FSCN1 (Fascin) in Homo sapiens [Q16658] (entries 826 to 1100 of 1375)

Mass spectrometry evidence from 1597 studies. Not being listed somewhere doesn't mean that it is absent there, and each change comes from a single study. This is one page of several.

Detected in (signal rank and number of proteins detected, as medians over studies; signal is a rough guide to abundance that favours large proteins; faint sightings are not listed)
- platelets | no. 2100 of 3500 (2 studies, 1900 to 2300)
- occipital artery | no. 2300 of 4200 (1 study)
- SK-MEL-2 cells | no. 2900 of 6600 (1 study)
- anterior lens capsule | no. 2800 of 5500 (1 study)
- Jurkat cells | no. 3400 of 7500 (5 studies, 1500 to 4600)
- colon goblet cells | no. 3300 of 6800 (1 study)
- primary hepatocytes | no. 3000 of 5400 (2 studies, 2400 to 3500)
- SW1463 cells | no. 4500 of 8600 (1 study)
- MOLT-4 cells | no. 3800 of 6100 (1 study)
- AGS cells | no. 3900 of 6500 (2 studies, 2800 to 5000)
- LNCaP cells | no. 4300 of 6700 (3 studies, 2000 to 4700)
- LNCaP AI cells | no. 4400 of 6700 (1 study)
- OCI-Ly1 cells | no. 4800 of 7900 (1 study)
- OV231 cells | no. 4700 of 7200 (1 study)
- K029A cells | no. 4600 of 6600 (1 study)

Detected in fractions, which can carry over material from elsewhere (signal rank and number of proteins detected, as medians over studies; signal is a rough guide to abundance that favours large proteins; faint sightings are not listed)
- OE21 cells, culture medium | no. 12 of 1200 (1 study)
- fibroblasts, cytosol | no. 38 of 6100 (1 study)
- fibroblasts, cytosol (Homo sapiens with Murine respirovirus) | no. 38 of 5900 (1 study)
- 1411H cells, culture medium | no. 16 of 990 (1 study)
- iPSC-derived cortical neurons, insoluble fraction | no. 41 of 3200 (1 study)
- cerebral cortex, sarkosyl-insoluble fraction | no. 40 of 1800 (1 study)
- prostate cancer cells, culture medium | no. 58 of 3600 (2 studies, 49 to 67)
- C91/PL cells, virions (Homo sapiens with Human T-lymphotropic virus 1) | no. 45 of 2100 (1 study)
- iPSC-derived astrocytes, extracellular vesicles | no. 61 of 3600 (1 study)
- JEG-3 cells, extracellular vesicles (Homo sapiens with Zika virus) | no. 43 of 1600 (1 study)
- HNSCC cell lines, culture medium | no. 61 of 3000 (1 study)
- A431 cells, culture medium | no. 38 of 1100 (1 study)
- HUVEC, culture medium | no. 63 of 3100 (1 study)
- fetal cortex cerebroids, cellular CHAPS-soluble fraction | no. 60 of 2700 (1 study)
- kidney organoids, cellular fraction | no. 82 of 4100 (1 study)
- IMR-90 cells, soluble fraction | no. 110 of 7100 (1 study)
- glioblastoma cells, culture medium | no. 64 of 2300 (2 studies, 48 to 81)
- fetal cortex cerebroids, soluble ECM fraction | no. 71 of 2800 (1 study)
- spinal microtissues, culture medium | no. 40 of 830 (1 study)
- kidney organoids, extracellular matrix | no. 83 of 3500 (1 study)
- retina, lysis buffer extract | no. 95 of 4400 (1 study)
- LAPC-4 cells, extracellular vesicles | no. 110 of 5600 (1 study)
- PANC-1 cells, extracellular vesicles | no. 74 of 2500 (1 study)
- cancer-associated myofibroblasts, culture medium | no. 48 of 1000 (1 study)
- A549 cells, culture medium | no. 80 of 2900 (2 studies, 44 to 120)
- fetal cortex cerebroids, insoluble extracellular matrix fraction | no. 76 of 2500 (1 study)
- DOK cells, migrasomes | no. 73 of 2300 (1 study)
- MT-2 cells, culture medium (Homo sapiens with human T-lymphotropic virus 1) | no. 45 of 830 (1 study)
- pancreatic cancer cell lines, culture medium | no. 85 of 2900 (2 studies, 68 to 100)
- foreskin fibroblasts, cytoplasm | no. 120 of 5900 (1 study)
- iPSC-derived astrocytes, extracellular vesicles (Homo sapiens with JC polyomavirus) | no. 96 of 3600 (1 study)
- RKO cells, culture medium | no. 75 of 2200 (1 study)
- brain microvascular endothelial cells, extracellular vesicles | no. 65 of 1500 (3 studies, 56 to 180)
- BxPC-3 cells, culture medium | no. 85 of 2600 (1 study)
- iPSC-derived astrocytes, culture medium | no. 97 of 3100 (1 study)
- naive pluripotent stem cells, chromatin | no. 130 of 5600 (1 study)
- engineered vascular tissue, ECM-enriched extract (guanidine) | no. 150 of 7800 (1 study)
- K562 cells, NP-40-soluble fraction | no. 130 of 5400 (1 study)
- pancreatic stellate cells, culture medium | no. 82 of 2100 (1 study)
- lung cancer cell lines, culture medium | no. 120 of 4100 (1 study)
- NLF cells, plasma membrane | no. 120 of 4300 (1 study)
- brain microvascular endothelial cells, culture medium | no. 76 of 1700 (1 study)
- pancreatic cancer cell lines, cell surface | no. 110 of 3600 (1 study)
- HPDE cells, culture medium | no. 84 of 2000 (1 study)
- endothelial cells, soluble fraction | no. 44 of 530 (1 study)
- white matter, extracellular vesicles | no. 120 of 3500 (1 study)
- JEG-3 cells, extracellular vesicles | no. 81 of 1600 (1 study)
- pancreatic ductal adenocarcinoma cells, secretome | no. 110 of 3100 (1 study)
- cingulate gyrus, sarkosyl-insoluble fraction | no. 68 of 1100 (1 study)
- engineered vascular tissue, soluble extract | no. 190 of 8100 (1 study)
- HCT116 cells, culture medium | no. 100 of 2400 (2 studies, 72 to 140)
- retina, RIPA buffer extract | no. 150 of 4600 (1 study)
- H1975 cells, culture medium | no. 66 of 920 (2 studies, 48 to 85)
- HBEC34-KT cells, culture medium | no. 85 of 1400 (1 study)
- HaCaT cells, culture medium | no. 77 of 1100 (3 studies, 48 to 260)
- spinal cord, synaptoneurosomes | no. 170 of 5500 (1 study)
- cancer-associated fibroblasts, culture medium | no. 150 of 4100 (1 study)
- NGP cells, plasma membrane | no. 180 of 5500 (1 study)
- endometrial stromal cells, culture medium | no. 60 of 620 (1 study)
- PC-3 cells, extracellular vesicles | no. 120 of 2300 (2 studies, 86 to 160)
- HCT116 cells, cytoplasm | no. 140 of 3000 (2 studies, 87 to 200)
- PANC-1 cells, culture medium | no. 100 of 1600 (3 studies, 46 to 300)
- HS-5 cells, culture medium | no. 120 of 1900 (1 study)
- HIPEC cells, extracellular vesicles (Homo sapiens with Human betaherpesvirus 5) | no. 130 of 2300 (1 study)
- HBEC3-KT cells, culture medium | no. 57 of 460 (1 study)
- MT-2 cells, extracellular vesicles (Homo sapiens with human T-lymphotropic virus 1) | no. 64 of 570 (1 study)
- HIPEC cells, extracellular vesicles | no. 130 of 2200 (1 study)
- PC-9 cells, culture medium | no. 29 of 110 (1 study)
- SUIT-2 cells, culture medium | no. 120 of 1900 (1 study)
- NB-EBC1 cells, plasma membrane | no. 200 of 5000 (1 study)
- LN-308 cells, culture medium | no. 91 of 1100 (1 study)
- trophectoderm stem cells, extracellular vesicles | no. 140 of 2300 (1 study)
- MHCC97L cells, extracellular vesicles | no. 110 of 1500 (1 study)
- BEAS-2B cells, nucleus | no. 170 of 3600 (1 study)
- hippocampus, lysis buffer extract | no. 190 of 4300 (1 study)
- HEK293 cells, cytosol | no. 170 of 3500 (1 study)
- colorectal cancer cell lines, culture medium | no. 190 of 4100 (1 study)
- SiHa cells, cytoplasm | no. 140 of 2200 (1 study)
- frontal cortex, aggregate-depleted supernatant | no. 120 of 1500 (1 study)
- frontal cortex, sarkosyl-insoluble fraction | no. 140 of 2100 (1 study)
- MEG-01 cells, secretome | no. 150 of 2300 (1 study)
- cerebral organoids, extracellular vesicles | no. 110 of 1300 (1 study)
- H1703 cells, culture medium | no. 110 of 1100 (1 study)
- BxPC-3 cells, extracellular vesicles (Homo sapiens with Rattus norvegicus) | no. 100 of 960 (1 study)
- HCT116 cells, nucleus | no. 190 of 3500 (3 studies, 160 to 440)
- blood vessel organoids, secretome | no. 76 of 510 (1 study)
- virions (Human betaherpesvirus 5 with Homo sapiens) | no. 160 of 2300 (2 studies, 160 to 170)
- trophectoderm stem cells, nanovesicles | no. 160 of 2100 (1 study)
- Expi293F cells, extracellular vesicles | no. 180 of 2900 (1 study)
- K562 cells, extracellular vesicles | no. 140 of 1700 (2 studies, 98 to 190)
- H2228 cells, culture medium | no. 130 of 1300 (1 study)
- KG-1a cells, SMA-resistant membranes | no. 180 of 2700 (1 study)
- brain, total lysate | no. 120 of 1100 (1 study)
- angular gyrus, Sarkosyl-soluble fraction | no. 230 of 4000 (1 study)
- Man-13 embryonic stem cells, culture medium | no. 180 of 2300 (1 study)
- neuroblastoma xenograft, plasma membrane | no. 240 of 4300 (1 study)
- brain, sarkosyl-insoluble fraction | no. 180 of 2500 (1 study)
- NCI-H2081 cells, culture medium | no. 140 of 1400 (1 study)
- pancreatic cancer cell lines, nucleus | no. 200 of 2800 (1 study)
- neuroblastoma tumoroids, culture medium | no. 130 of 1200 (1 study)
- HCA2 fibroblasts, cytosol | no. 68 of 300 (1 study)
- HCT116 cells, extracellular vesicles | no. 140 of 1200 (2 studies, 130 to 150)
- breast adipose tissue, extracellular vesicles | no. 190 of 2300 (1 study)
- CD4+ T cells, extracellular vesicles | no. 130 of 1000 (1 study)
- MIHA cells, extracellular vesicles | no. 170 of 1800 (1 study)
- A549 cells, early endosomes (Homo sapiens with Influenza A virus) | no. 350 of 7400 (1 study)
- skin, cellular extract | no. 160 of 1500 (1 study)
- SW480 cells, extracellular vesicles | no. 170 of 1600 (2 studies, 140 to 190)
- glioma cells, extracellular vesicles | no. 130 of 980 (1 study)
- cerebral cortex, synaptoneurosomes | no. 300 of 5400 (1 study)
- SH-SY5Y cells, mitochondria | no. 230 of 3000 (1 study)
- Huh7 cells, cytoplasm | no. 320 of 5700 (1 study)
- THP-1 macrophages, culture medium | no. 150 of 1200 (3 studies, 79 to 350)
- dental pulp stem cells, culture medium | no. 210 of 2300 (1 study)
- HepG2 cells, culture medium | no. 140 of 1100 (1 study)
- HCT116 cells, membranes | no. 240 of 3100 (2 studies, 61 to 420)
- SH-SY5Y cells, extracellular neuromelanin-like granules | no. 190 of 1900 (1 study)
- H1650 cells, culture medium | no. 120 of 730 (1 study)
- H522 cells, culture medium | no. 160 of 1300 (1 study)
- HEK293F cells, cytoplasm | no. 340 of 5700 (1 study)
- hippocampus, RIPA buffer extract | no. 290 of 4200 (1 study)
- MOLM-14 cells, extracellular vesicles | no. 240 of 2800 (1 study)
- MOLM-13 cells, mitochondria | no. 210 of 2100 (1 study)
- SH-SY5Y cells, plasma membrane | no. 310 of 4600 (1 study)
- frontal cortex, high-speed pellet | no. 150 of 1100 (1 study)
- HPDE H6c7 cells, culture medium | no. 100 of 510 (1 study)
- monocyte-derived macrophages, culture medium | no. 140 of 930 (1 study)
- dermis, salt-extractable matrix | no. 120 of 640 (1 study)
- prefrontal cortex, large extracellular vesicles | no. 150 of 1100 (1 study)
- bone marrow mesenchymal stem cells, culture medium | no. 130 of 760 (2 studies, 71 to 190)
- BLaER1 cells, chromatin | no. 330 of 4800 (1 study)
- 3D bone model, culture medium | no. 230 of 2300 (1 study)
- IMR-90 cells, insoluble fraction | no. 410 of 7300 (1 study)
- Brodmann area 39 cortex, sarkosyl-insoluble fraction | no. 170 of 1200 (1 study)
- AsPC-1 cells, culture medium | no. 180 of 1300 (1 study)
- HUVEC, extracellular matrix deposit | no. 200 of 1700 (1 study)
- myotubes, culture medium | no. 250 of 2500 (1 study)
- NBL-S cells, plasma membrane | no. 340 of 4800 (1 study)
- K562 cells, lysosomal insoluble fraction | no. 300 of 3600 (1 study)
- HEK293 cells, soluble fraction | no. 330 of 4300 (1 study)
- placental mesenchymal stromal cells, extracellular vesicles | no. 150 of 880 (1 study)
- keratinocytes, integrin adhesion complexes | no. 190 of 1500 (1 study)
- K562 cells, lysosomes | no. 310 of 3700 (1 study)
- brain tumor, extracellular matrix | no. 93 of 340 (1 study)
- WI-26 fibroblasts, culture medium | no. 220 of 2000 (1 study)
- colorectal cancer organoids, culture medium | no. 310 of 3700 (1 study)
- cerebral cortex, insoluble fraction | no. 180 of 1200 (1 study)
- brain microvascular endothelial cells, extracellular vesicles (Homo sapiens with Escherichia coli) | no. 180 of 1200 (1 study)
- Huh7 cells, culture medium | no. 200 of 1400 (1 study)
- iPSC-derived motor neurons, synaptosomes | no. 300 of 3300 (1 study)
- SW480 cells, culture medium | no. 320 of 3700 (2 studies, 230 to 420)
- induced pluripotent stem cells, culture medium | no. 210 of 1600 (1 study)
- vascular smooth muscle cells, extracellular vesicles | no. 330 of 3900 (1 study)
- U2OS cells, mitochondria-enriched membranes | no. 340 of 3900 (1 study)
- U2OS cells, SDS-insoluble fraction | no. 180 of 1000 (1 study)
- ASC52telo cells, extracellular vesicles | no. 340 of 3700 (1 study)
- keratinocytes, culture medium | no. 210 of 1400 (2 studies, 120 to 300)
- brain white matter, myelin | no. 390 of 4600 (1 study)
- MHCC97L cells, culture medium | no. 190 of 1100 (1 study)
- tumoroids, culture medium | no. 160 of 760 (1 study)
- SK-N-BE(2)-C cells, plasma membrane | no. 410 of 4900 (1 study)
- IMR-5 cells, plasma membrane | no. 400 of 4500 (1 study)
- breast fibroblasts, extracellular vesicles | no. 200 of 1100 (1 study)
- NCI-H358 cells in decellularized lung scaffold, extracellular matrix extract (Homo sapiens with Rattus norvegicus) | no. 320 of 3000 (1 study)
- Kelly cells, plasma membrane | no. 350 of 3400 (1 study)
- hippocampus, extracellular matrix | no. 140 of 500 (1 study)
- fibroblasts, mitochondria-enriched membranes | no. 350 of 3100 (1 study)
- BxPC-3 cells, extracellular vesicles | no. 380 of 3600 (2 studies, 120 to 640)
- MDA-MB-231 cells, extracellular vesicles | no. 270 of 1800 (3 studies, 210 to 270)
- spinal cord, insoluble fraction | no. 170 of 690 (1 study)
- HCT116 cells, mitochondria | no. 330 of 2700 (1 study)
- stem cells from human exfoliated deciduous teeth, culture medium | no. 300 of 2100 (1 study)
- mesenchymal stromal cells, extracellular vesicles | no. 300 of 2200 (1 study)
- bone marrow mesenchymal stromal cells, culture medium | no. 290 of 1900 (1 study)
- fibroblasts, culture medium | no. 200 of 970 (2 studies, 180 to 220)
- MIA PaCa-2 cells, culture medium | no. 340 of 2600 (1 study)
- H69AR cells, membranes | no. 190 of 830 (1 study)
- induced pluripotent stem cells, mitochondria-enriched membranes | no. 380 of 3300 (1 study)
- hTERT-RPE1 cells, culture medium | no. 160 of 540 (1 study)
- bronchial epithelial cells, mucus | no. 420 of 4000 (1 study)
- A549 cells, late endosomes (Homo sapiens with Influenza A virus) | no. 580 of 7200 (1 study)
- lung fibroblasts, extracellular matrix | no. 200 of 850 (1 study)
- blood, depleted of abundant proteins | no. 180 of 710 (1 study)
- nasal epithelial cells, mucus | no. 430 of 4000 (1 study)
- HEK293F cells, cytosol | no. 370 of 2900 (1 study)
- parietal cortex, extracellular matrix | no. 170 of 590 (1 study)
- MDA-MB-231 cells, culture medium | no. 370 of 2800 (2 studies, 190 to 550)
- mesenchymal stem cells, culture medium | no. 220 of 950 (1 study)
- adipose-derived mesenchymal stromal cells, culture medium | no. 210 of 880 (3 studies, 190 to 220)
- HCC4011 cells, culture medium | no. 210 of 850 (1 study)
- BEAS-2B cells, cytoplasm | no. 440 of 3800 (1 study)
- LoVo cells, culture medium | no. 330 of 2100 (1 study)
- HEK293 cells, culture medium | no. 310 of 1900 (2 studies, 290 to 320)
- SH-SY5Y cells, cell surface | no. 340 of 2300 (1 study)
- OVCAR-8 cells, cell surface | no. 260 of 1300 (1 study)
- MDA-MB-231 cells, sheddome supernatant | no. 330 of 2100 (1 study)
- HD-MB03 cells, nucleus | no. 340 of 2200 (1 study)
- substantia nigra, synaptosomes | no. 250 of 1100 (1 study)
- NCI-H358 tumoroids, extracellular matrix extract | no. 380 of 2500 (1 study)
- MHCCLM3 cells, extracellular vesicles | no. 290 of 1500 (1 study)
- KM12L4a cells, culture medium | no. 400 of 2700 (1 study)
- iPSC-derived cardiomyocytes, culture medium | no. 300 of 1500 (1 study)
- U2OS cells, nucleus | no. 430 of 3100 (1 study)
- HCC4018 cells, culture medium | no. 310 of 1500 (1 study)
- glioblastoma cells, mitochondria-associated membranes | no. 710 of 7500 (1 study)
- BJ fibroblasts, protein aggregates | no. 320 of 1500 (1 study)
- HF-TERT fibroblasts, cell surface (Homo sapiens with human cytomegalovirus) | no. 340 of 1700 (1 study)
- adipocytes, culture medium | no. 330 of 1600 (1 study)
- umbilical vein endothelial cells, mitochondria (Homo sapiens with Acinetobacter baumannii) | no. 420 of 2600 (1 study)
- amniotic mesenchymal stem cells, culture medium | no. 260 of 970 (1 study)
- MDS-L cells, nucleus | no. 420 of 2400 (1 study)
- lung, soluble fraction | no. 420 of 2300 (1 study)
- angular gyrus, sarkosyl-insoluble fraction | no. 760 of 7500 (1 study)
- HAP1 cells, nucleus | no. 450 of 2400 (1 study)
- 16HBE14o- cells, microvesicles | no. 570 of 3800 (1 study)
- LoVo cells, extracellular vesicles | no. 410 of 2000 (1 study)
- umbilical vein endothelial cells, mitochondria | no. 510 of 2900 (1 study)
- Jurkat cells, nucleus | no. 420 of 1900 (1 study)
- K562 cells, mitochondria | no. 550 of 3100 (1 study)
- U2OS cells, mitochondrial membranes | no. 600 of 3600 (1 study)
- retina, extracellular vesicles | no. 370 of 1300 (1 study)
- H1299 cells, nuclear inclusions | no. 600 of 3300 (1 study)
- ascites, extracellular vesicles | no. 510 of 2400 (2 studies, 500 to 530)
- iPSC-derived cardiac fibroblast matrix, decellularized extracellular matrix | no. 860 of 5700 (1 study)
- HT-29 cells, extracellular vesicles | no. 550 of 2300 (1 study)
- K562 cells, mitochondria insoluble fraction | no. 600 of 2700 (1 study)
- RPE1 cells, DNA-protein cross-links | no. 570 of 2200 (1 study)
- HEK293 cells, mitochondria | no. 1000 of 6900 (3 studies, 980 to 1900)
- 16HBE14o- cells, microvesicles (Homo sapiens with Mycobacteroides abscessus) | no. 870 of 4500 (1 study)
- Huh7 cells, nucleus | no. 850 of 4200 (1 study)
- metastatic melanoma tissue, extracellular vesicles | no. 1000 of 6000 (1 study)
- T128 cells, cell surface | no. 700 of 2800 (1 study)
- cerebral cortex, microvessels | no. 1000 of 6100 (1 study)
- virions (Zaire ebolavirus with Homo sapiens) | no. 810 of 3300 (1 study)
- MDA-MB-231 cells, cytosol | no. 960 of 4200 (1 study)
- LNCaP cells, extracellular vesicles | no. 920 of 3800 (1 study)
- rhabdomyosarcoma cells, membranes | no. 1000 of 4500 (1 study)
- SK-N-AS cells, plasma membrane | no. 1000 of 4400 (1 study)
- liver, low-speed pellet | no. 1000 of 3600 (1 study)
- HEK293T cells, microsomes | no. 1300 of 5600 (1 study)
- HEK293 cells, nucleoplasm | no. 1100 of 4000 (1 study)
- RPE1 cells, chromatin | no. 1300 of 4600 (1 study)

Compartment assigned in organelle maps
- cytosol | U2OS cells, NCI-H1568 cells, HFFF2 cells, HEK293 cells, SGBS adipocytes, SGBS preadipocytes, THP-1 cells, iNeurons, HaCaT cells, iPSC-CMs, A549 cells
- cytoplasm | MRC-5 cells, fibroblasts, liver, HCT116 cells

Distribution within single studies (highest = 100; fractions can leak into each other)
- autonomic ganglia cancer cell lines 100, kidney cancer cell lines 56, thyroid cancer cells 55, soft tissue cancer cell lines 38, down to prostate cancer cell lines 6
- HBMEC/ciB cells plasma membrane 100, HBMEC/ciB cells crude membranes 72, hCMEC/D3 cells plasma membrane 43, hCMEC/D3 cells crude membranes 37
- HCC70 cells 100, HCC1187 cells 88, HCC1937 cells 56, HCC1569 cells 53, down to SK-BR-3 cells 21
- MDA-MB-157 cells 100, CAL-51 cells 96, HCC1143 cells 81, SUM149PT cells 69, down to T47D cells 22
- HCC1599 cells 100, HCC2157 cells 75, BT-549 cells 40, HCC1937 cells 38, down to MDA-MB-453 cells 20
- cortical neurons 100, induced pluripotent stem cells 50, neural progenitor cells 44
- liver sinusoidal endothelial cells 100, hepatic stellate cells 70, Kupffer cells 16, hepatocytes 2
- embryoid bodies 100, induced pluripotent stem cells 58, foreskin fibroblasts 53
- induced pluripotent stem cells 100, RKO cells 42, HT-29 cells 15
- Caki-2 cells 100, ACHN cells 88, A-498 cells 52, Caki-1 cells 51, down to ECRF24 cells 39
- EBV B lymphoblastoid cells cell surface 100, TOM-1 cells cell surface 66, RS4;11 cells cell surface 40, REH cells cell surface 9, down to SEM cells cell surface 4
- HCC1937 cells 100, MDA-MB-415 cells 21, MCF7 cells 12, T47D cells 2, down to BT-20 cells 1
- NB4 cells 100, ME-1 cells 61, SET-2 cells 51, Kasumi-1 cells 46, down to OCI-AML3 cells 1
- A375 cells 100, RPMI-7951 cells 57, SK-MEL-1 cells 42, SK-MEL-3 cells 9, down to G-361 cells 1
- SUP-B15 cells 100, TMD5 cells 95, COG-LL-355h cells 91, CCRF-SB cells 90, down to Jurkat cells 12
- KYSE-270 cells 100, COR-L24 cells 55, SU.86.86 cells 48